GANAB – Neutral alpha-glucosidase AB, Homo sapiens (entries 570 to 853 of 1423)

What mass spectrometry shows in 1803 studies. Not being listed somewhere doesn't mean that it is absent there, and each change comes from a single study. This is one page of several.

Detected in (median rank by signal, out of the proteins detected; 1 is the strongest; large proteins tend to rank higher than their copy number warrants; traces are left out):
  activated CD4+ T cells; rank 200 of 3400 (1 study)
  lung airway cells; rank 130 of 1500 (1 study)
  thyroid; rank 150 of 1900 (3 studies, 150 to 230)
  SNU-C5 cells; rank 310 of 8000 (1 study)
  BeWo b30 cells; rank 220 of 4000 (1 study)
  mature monocyte-derived dendritic cells (Homo sapiens with human herpesvirus 2); rank 220 of 3800 (1 study)
  CD8+ CAR-T cells; rank 280 of 6400 (1 study)
  HUVEC-CS cells; rank 270 of 5900 (1 study)
  naive B cells; rank 200 of 3300 (2 studies, 140 to 260)
  EGI-1 cells; rank 270 of 5800 (1 study)
  A431/CCKBR cells; rank 210 of 3500 (1 study)
  RMG-1 cells; rank 180 of 2500 (1 study)
  transplanted colon organoids; rank 240 of 4700 (1 study)
  MRC-5 cells; rank 210 of 3500 (3 studies, 79 to 450)
  appendix; rank 160 of 2000 (1 study)
  triple-negative breast cancer cells; rank 170 of 2300 (1 study)
  cardiac microtissue; rank 200 of 3300 (1 study)
  cholangiocytes; rank 310 of 7500 (1 study)
  spleen; rank 200 of 3200 (1 study)
  small intestine epithelium; rank 110 of 890 (1 study)
  H460 cells; rank 250 of 4800 (2 studies, 210 to 280)
  HT-1080 cells; rank 250 of 5000 (5 studies, 99 to 360)
  iPSC-derived macrophages; rank 240 of 4500 (4 studies, 140 to 320)
  skeletal muscle myotubes; rank 210 of 3400 (2 studies, 140 to 280)
  monocyte-derived mature dendritic cells; rank 220 of 3900 (1 study)
  metastatic tumor; rank 160 of 2100 (1 study)
  luminal progenitor cells; rank 280 of 5800 (1 study)
  honeycomb cyst airway; rank 220 of 3500 (1 study)
  MV4-11 cells; rank 290 of 6300 (6 studies, 85 to 670)
  occipital artery; rank 240 of 4200 (1 study)
  lung; rank 200 of 2900 (10 studies, middle half 120 to 310)
  nasal mucosa; rank 180 of 2400 (2 studies, 130 to 230)
  neuroblastoma cells; rank 150 of 1600 (3 studies, 73 to 260)
  PANC-1 cells; rank 230 of 3800 (10 studies, middle half 170 to 300)
  SK-MEL-147 cells; rank 330 of 8000 (1 study)
  SK-OV-3 cells; rank 230 of 3900 (5 studies, 92 to 840)
  gastric tumor tissue immune cells; rank 150 of 1600 (1 study)
  thoracic aorta; rank 310 of 6800 (1 study)
  germinal vesicle oocytes; rank 290 of 6000 (1 study)
  ileum; rank 220 of 3500 (1 study)
  ChiPS4 cells; rank 230 of 3900 (1 study)
  testicular peritubular cells; rank 190 of 2600 (2 studies, 180 to 190)
  monocyte-derived mature dendritic cells (Homo sapiens with Human alphaherpesvirus 1); rank 230 of 3900 (1 study)
  K562 cells; rank 290 of 5900 (24 studies, middle half 130 to 380)
  differentiated SH-SY5Y cells; rank 140 of 1300 (1 study)
  BLM cells; rank 330 of 7700 (1 study)
  2-cell embryo; rank 300 of 6100 (1 study)
  mobilized peripheral blood CD34+ cells; rank 340 of 8300 (1 study)
  A549-ACE2 cells (Homo sapiens with Severe acute respiratory syndrome-related coronavirus); rank 290 of 5700 (1 study)
  WM-266-4 cells; rank 190 of 2500 (1 study)
  primary hepatocytes; rank 270 of 4900 (3 studies, 230 to 280)
  Mast97 cells; rank 360 of 8700 (1 study)
  SU-DIPGXIII cells; rank 200 of 2600 (1 study)
  SNU-C5 cells (Homo sapiens with Escherichia coli); rank 370 of 9100 (1 study)
  mature monocyte-derived dendritic cells; rank 240 of 3800 (1 study)
  low-grade serous ovarian carcinoma cell lines; rank 290 of 5500 (1 study)
  T-REx-293 cells; rank 330 of 7100 (2 studies, 240 to 420)
  Burkitt lymphoma tumor; rank 270 of 4900 (1 study)
  aortic valve; rank 240 of 3800 (1 study)
  telencephalic organoids; rank 300 of 5900 (1 study)
  MOLT-4 cells; rank 290 of 5600 (2 studies, 280 to 310)
  Caki-1 cells; rank 180 of 2200 (3 studies, 50 to 480)
  HPAC cells; rank 190 of 2400 (3 studies, 100 to 260)
  pluripotent stem cells; rank 300 of 5600 (1 study)
  monocyte-derived mature dendritic cells (Homo sapiens with Human alphaherpesvirus 2); rank 250 of 3900 (1 study)
  adipose-derived mesenchymal stromal cells; rank 30 of 57 (1 study)
  LN-229 cells; rank 180 of 2000 (2 studies, 66 to 290)
  dentate gyrus; rank 280 of 4900 (1 study)
  head and neck squamous cell carcinoma tumor; rank 380 of 9200 (1 study)
  MCF10A cells; rank 230 of 3400 (11 studies, middle half 180 to 320)
  MUTZ-3 cells; rank 260 of 4200 (1 study)
  tubulointerstitium; rank 140 of 1300 (1 study)
  myotubes; rank 200 of 2500 (3 studies, 46 to 240)
  OCI-Ly1 cells; rank 360 of 7900 (1 study)
  MAST109 cells; rank 380 of 8700 (1 study)
  intracellular in epithelial cells (Pseudomonas aeruginosa with Homo sapiens); rank 270 of 4200 (1 study)
  OV81.2 cells; rank 350 of 7200 (1 study)
  A431 cells; rank 320 of 6200 (4 studies, 100 to 430)
  HPDE cells; rank 210 of 2500 (1 study)
  lymphoma cell lines; rank 390 of 9100 (1 study)
  OCI-AML3 cells; rank 270 of 4300 (3 studies, 72 to 570)
  AGS cells; rank 300 of 5300 (3 studies, 250 to 340)
  Caki-2 cells; rank 190 of 2100 (2 studies, 170 to 210)
  Flp-In 293 cells; rank 360 of 7700 (1 study)
  articular chondrocytes; rank 260 of 4000 (2 studies, 220 to 300)
  epidermal keratinocytes; rank 220 of 2900 (3 studies, 71 to 240)
  mature scar; rank 160 of 1400 (1 study)
  hippocampal graft (Homo sapiens with Mus musculus); rank 360 of 7600 (1 study)
  MD55A3 cells; rank 370 of 7700 (1 study)
  blood neutrophils; rank 250 of 3500 (10 studies, middle half 230 to 280)
  SUIT-2 cells; rank 200 of 2300 (2 studies, 160 to 240)
  KCNR cells; rank 400 of 8700 (1 study)
  JJN-3 cells; rank 390 of 8400 (1 study)
  ES-2 cells; rank 300 of 4800 (1 study)
  lymph node; rank 190 of 2000 (1 study)
  meninges; rank 230 of 2800 (2 studies, 220 to 230)
  glomerulus; rank 170 of 1600 (6 studies, 92 to 360)
  T24 cells; rank 240 of 3000 (3 studies, 59 to 620)
  renal proximal tubular epithelial cells (Homo sapiens with BK polyomavirus); rank 370 of 7500 (1 study)
  renal proximal tubular epithelial cells; rank 370 of 7500 (1 study)
  ACHN cells; rank 250 of 3400 (1 study)
  anterior lens capsule; rank 320 of 5500 (1 study)
  A375R cells; rank 330 of 5600 (1 study)
  iPSC-derived microglia; rank 300 of 4800 (4 studies, 210 to 390)
  gastric tumor tissue; rank 170 of 1500 (1 study)
  RT-112 cells; rank 220 of 2600 (2 studies, 29 to 420)
  endometrial organoids; rank 140 of 1100 (1 study)
  neutrophils; rank 250 of 3100 (4 studies, 130 to 400)
  carotid artery; rank 210 of 2200 (1 study)
  pheochromocytoma cells; rank 270 of 3600 (1 study)
  NCI-H2030 cells; rank 360 of 6500 (2 studies, 270 to 460)
  LN-18 cells; rank 220 of 2300 (1 study)
  pancreatic tumor stroma; rank 200 of 1900 (1 study)
  pancreatic stellate cells; rank 230 of 2600 (2 studies, 79 to 390)
  epithelium overlying fibroblastic foci; rank 230 of 2500 (1 study)
  BT-474 cells; rank 350 of 5800 (4 studies, 100 to 480)
  iPSC-derived cardiomyocyte differentiation culture; rank 300 of 4400 (1 study)
  teratoma; rank 270 of 3400 (1 study)
  ovary; rank 280 of 3600 (2 studies, 130 to 430)
  cultured breast cell line; rank 390 of 6900 (1 study)
  thrombus; rank 200 of 1800 (2 studies, 100 to 290)
  menstrual blood-derived mesenchymal stem cells; rank 170 of 1300 (1 study)
  HCA2 fibroblasts; rank 210 of 2000 (1 study)
  IMR-32 cells; rank 260 of 3200 (1 study)
  MDA-MB-436 cells; rank 190 of 1600 (1 study)
  lung alveoli; rank 190 of 1700 (1 study)
  Purkinje cells; rank 280 of 3400 (1 study)
  iPSC-derived midbrain progenitor cells; rank 390 of 6700 (1 study)
  amnion; rank 220 of 2100 (1 study)
  epidermis; rank 220 of 2100 (4 studies, 120 to 460)
  Huh7 xenograft tumor (Homo sapiens with Mus musculus); rank 320 of 4400 (1 study)
  gastric tumor stroma; rank 190 of 1500 (1 study)
  colon cancer cells; rank 380 of 6100 (1 study)
  HEK293T cells (Homo sapiens with Human immunodeficiency virus 1); rank 140 of 800 (1 study)
  Ramos cells; rank 330 of 4500 (5 studies, 140 to 440)
  RKO cells; rank 360 of 5200 (9 studies, middle half 240 to 540)
  trophectoderm-like cells; rank 460 of 8600 (1 study)
  bile duct; rank 260 of 2800 (2 studies, 200 to 320)
  small airway; rank 260 of 2600 (1 study)
  KM12 cells; rank 370 of 5500 (2 studies, 82 to 660)
  circulating osteoprogenitor cells; rank 270 of 2900 (1 study)
  OE19 cells; rank 280 of 3200 (1 study)
  adrenal medulla; rank 250 of 2400 (1 study)
  esophagus; rank 260 of 2800 (6 studies, 82 to 560)
  SK-MEL-2 cells; rank 450 of 8000 (1 study)
  Jurkat cells; rank 380 of 5600 (19 studies, middle half 260 to 480)
  PANC-1 and stellate cell co-culture; rank 240 of 2200 (1 study)
  tonsil; rank 300 of 3600 (2 studies, 240 to 360)
  T cells; rank 310 of 3700 (7 studies, 140 to 550)
  tear fluid; rank 240 of 2100 (8 studies, middle half 160 to 310)
  left ventricle myocardium; rank 270 of 2700 (2 studies, 240 to 300)
  HK-2 cells; rank 350 of 4600 (2 studies, 140 to 560)
  HepaRG cells; rank 240 of 2200 (3 studies, 180 to 300)
  intestine; rank 250 of 2400 (2 studies, 61 to 440)
  left atrial appendage; rank 240 of 2200 (1 study)
  HEK293 Flp-In cells; rank 480 of 8400 (1 study)
  SK-N-BE(2)-C cells; rank 360 of 4700 (1 study)
  OSU-CLL cells; rank 150 of 840 (1 study)
  cardiac organoids; rank 380 of 5200 (2 studies, 370 to 390)
  maternal-fetal contact region; rank 180 of 1200 (1 study)
  NCI-H929 cells; rank 490 of 8500 (1 study)
  dental pulp; rank 160 of 870 (1 study)
  distal colon; rank 210 of 1600 (1 study)
  air-liquid interface bronchial epithelial cultures (Homo sapiens with Rhinovirus C); rank 230 of 1900 (1 study)
  cartilage; rank 130 of 620 (1 study)
  cerebral cortex; rank 360 of 4600 (6 studies, 230 to 600)
  AMO-1 cells; rank 340 of 3900 (2 studies, 260 to 410)
  H1944 cells; rank 280 of 2700 (1 study)
  mammary gland; rank 170 of 950 (1 study)
  Hs68 cells; rank 180 of 1200 (1 study)
  spinal cord; rank 160 of 820 (1 study)
  brain; rank 360 of 4500 (4 studies, 140 to 780)
  gingival epithelial cells; rank 180 of 1100 (1 study)
  breast; rank 260 of 2300 (6 studies, 120 to 490)
  ileal surface epithelium; rank 180 of 1100 (1 study)
  VL-17A cells; rank 430 of 6100 (1 study)
  iPSC-derived dopaminergic neurons; rank 520 of 8800 (1 study)
  fibroblastic foci; rank 250 of 2000 (2 studies, 190 to 310)
  vestibular schwannoma; rank 130 of 530 (1 study)
  SK-BR-3 cells; rank 420 of 5600 (3 studies, 340 to 1100)
  proximal colon; rank 220 of 1600 (1 study)
  iPSC-derived midbrain dopaminergic neurons; rank 470 of 6800 (2 studies, 270 to 660)
  HEK293T cells (Homo sapiens with Human immunodeficiency virus 2); rank 160 of 820 (1 study)
  HaCaT cells; rank 270 of 2300 (10 studies, middle half 160 to 420)
  glomeruli; rank 230 of 1600 (3 studies, 130 to 440)
  SUP-T1 cells; rank 300 of 2700 (2 studies, 140 to 450)
  double-positive cells; rank 440 of 5800 (1 study)
  dorsal subventricular zone; rank 160 of 770 (1 study)
  LM2 cells; rank 500 of 7100 (1 study)
  pancreatic ductal adenocarcinoma cells; rank 220 of 1400 (1 study)
  skin; rank 320 of 2900 (13 studies, middle half 240 to 400)
  HaCaT cells (Homo sapiens with Human alphaherpesvirus 1); rank 450 of 5800 (1 study)
  CD8+ T cells; rank 290 of 2400 (4 studies, 130 to 350)
  HMEC-1 cells; rank 340 of 3300 (1 study)
  carotid atherosclerotic plaque; rank 330 of 3000 (2 studies, 170 to 490)
  muscle-tendon tissue; rank 330 of 3000 (1 study)
  kidney; rank 310 of 2700 (10 studies, middle half 140 to 470)
  alveolar type 2 epithelial cells; rank 310 of 2600 (1 study)
  neurons; rank 460 of 5800 (1 study)
  medial ganglionic eminence; rank 170 of 760 (1 study)
  infrarenal aorta; rank 300 of 2300 (1 study)
  sperm; rank 320 of 2600 (9 studies, middle half 170 to 520)
  lateral ganglionic eminence; rank 170 of 770 (1 study)
  cerebellar white matter; rank 190 of 890 (1 study)
  breast cell lines; rank 310 of 2300 (1 study)
  right atrium; rank 460 of 5200 (2 studies, 460 to 470)
  MO3.13 cells; rank 280 of 1800 (4 studies, 120 to 400)
  striatum; rank 190 of 840 (1 study)
  terminal ileum; rank 250 of 1500 (1 study)
  HMy2.C1R cells; rank 570 of 7700 (1 study)
  blastocyst; rank 500 of 5800 (1 study)
  prostate; rank 330 of 2500 (5 studies, 68 to 700)
  epidermis of skin equivalent; rank 400 of 3700 (1 study)
  BE(2)-C cells; rank 490 of 5400 (2 studies, 340 to 640)
  OCI-AML2 cells; rank 480 of 5200 (2 studies, 160 to 800)
  skin organoid epidermis; rank 560 of 7100 (1 study)
  olfactory mucosa; rank 390 of 3300 (1 study)
  urothelial cells (Homo sapiens with BK polyomavirus); rank 580 of 7500 (1 study)
  frontal lobe; rank 360 of 3000 (1 study)
  high-grade glioma; rank 390 of 3500 (2 studies, 300 to 490)
  olfactory bulb; rank 370 of 3000 (2 studies, 300 to 450)
  urothelial cells; rank 580 of 7500 (1 study)
  kidney cortex; rank 380 of 3100 (3 studies, 120 to 1700)
  intermediate monocytes; rank 440 of 4100 (1 study)
  uterine fluid; rank 340 of 2400 (1 study)
  stem cell-derived islets; rank 470 of 4700 (1 study)
  left atrium; rank 500 of 5300 (1 study)
  cortex-derived Silk-Ovarioids; rank 170 of 580 (1 study)
  MFM223 and MDA-MB-231 cells; rank 580 of 6900 (1 study)
  SiHa cells; rank 260 of 1400 (1 study)
  prostate tumor orthograft (Homo sapiens with Mus musculus); rank 380 of 3000 (1 study)
  lung microvascular endothelial cells; rank 470 of 4600 (1 study)
  sweat; rank 210 of 920 (2 studies, 210 to 220)
  medulla-derived Silk-Ovarioids; rank 170 of 580 (1 study)
  microglia; rank 600 of 7200 (1 study)
  anus; rank 360 of 2600 (1 study)
  dermis; rank 340 of 2300 (3 studies, 67 to 380)
  tear fluid and conjunctival cells; rank 240 of 1100 (1 study)
  seminal vesicle; rank 310 of 1800 (1 study)
  left ventricle; rank 520 of 5000 (5 studies, 350 to 710)
  esophageal epithelium; rank 370 of 2500 (1 study)
  SW48 cells; rank 430 of 3400 (1 study)
  3D intestinal model; rank 240 of 1100 (1 study)
  MSTO-211H spheroids; rank 140 of 360 (1 study)
  infected red blood cells (Plasmodium falciparum with Homo sapiens); rank 330 of 1900 (1 study)
  alveoli; rank 290 of 1400 (1 study)
  peripheral nerve; rank 160 of 450 (1 study)
  epiretinal membrane; rank 260 of 1200 (1 study)
  sonicate fluid; rank 330 of 1900 (2 studies, 150 to 520)
  cerebellar cortex; rank 260 of 1100 (2 studies, 140 to 380)
  SEM cells; rank 700 of 8100 (1 study)
  right ventricle myocardium; rank 400 of 2600 (1 study)
  skin dermal-epidermal junction; rank 240 of 920 (1 study)
  white matter; rank 350 of 2000 (6 studies, 140 to 670)
  NP/inner annulus fibrosus; rank 250 of 990 (1 study)
  inner annulus fibrosus; rank 250 of 970 (1 study)
  articular cartilage; rank 200 of 630 (3 studies, 120 to 460)
  MCF7-TR cells; rank 290 of 1300 (1 study)
  heart left ventricle; rank 450 of 3100 (5 studies, 320 to 1400)
  subplate; rank 240 of 830 (1 study)
  outer annulus fibrosus; rank 320 of 1500 (1 study)
  BEAS-2B cells; rank 420 of 2500 (3 studies, 200 to 540)
  hematopoietic stem cells; rank 500 of 3500 (1 study)
  blood; rank 490 of 3400 (1 study)
  iPSC-derived neural stem cells (Homo sapiens with Dengue virus); rank 330 of 1500 (1 study)
  brain parenchyma; rank 200 of 570 (1 study)
  gingiva; rank 330 of 1400 (1 study)
  upper respiratory tract swabs (Homo sapiens with Severe acute respiratory syndrome coronavirus 2); rank 300 of 1200 (1 study)
  HEL cells; rank 650 of 5500 (1 study)
  cerebellum; rank 540 of 3700 (5 studies, 210 to 730)
  TIG-3 cells; rank 720 of 6700 (1 study)
  sural nerve; rank 270 of 920 (1 study)
  gingival crevicular fluid (Homo sapiens with microbial community); rank 440 of 2500 (1 study)
  umbilical artery; rank 200 of 500 (1 study)
  interventricular septum; rank 660 of 5400 (1 study)
  143B cells; rank 600 of 4500 (1 study)
  sputum; rank 390 of 1800 (3 studies, 320 to 430)
  vertebral bone marrow; rank 250 of 760 (1 study)
  HCT-15 cells; rank 700 of 5900 (2 studies, 350 to 1000)
  iPSC-derived neural stem cells; rank 350 of 1500 (1 study)
  iPSC-derived neural stem cells (Homo sapiens with Zika virus); rank 350 of 1500 (1 study)
  cerebral arteries; rank 190 of 430 (1 study)
  ocular surface; rank 370 of 1600 (1 study)
  semen; rank 330 of 1300 (2 studies, 180 to 480)